**RHTO_06370, Uncharacterized protein in Rhodotorula toruloides**

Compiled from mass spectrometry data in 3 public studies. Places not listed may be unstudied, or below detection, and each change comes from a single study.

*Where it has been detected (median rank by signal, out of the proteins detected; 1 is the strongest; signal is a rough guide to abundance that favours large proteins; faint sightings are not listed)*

- cultured cells | #1300 of 2600 (2 studies, 1200 to 1300)

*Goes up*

- xylose vs glucose as sole carbon source [Rhodotorula toruloides CBS 14 cells grown in batch bioreactor cultures under nitrogen limitation]: 2.6× (n=3)
- 120 h stationary phase vs 48 h exponential phase [Rhodotorula toruloides cells grown on xylose in batch bioreactors]: 3.3× (n=3)
- 168 h late stationary phase vs 48 h exponential phase [Rhodotorula toruloides cells grown on xylose in batch bioreactors]: 3.6× (n=3)

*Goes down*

- adapted strain with 20 mmol/L H2O2 (171 h) vs parental strain without H2O2 (168 h), both in late stationary phase [Rhodotorula toruloides cells grown on xylose in batch bioreactors]: 1.6× (n=3)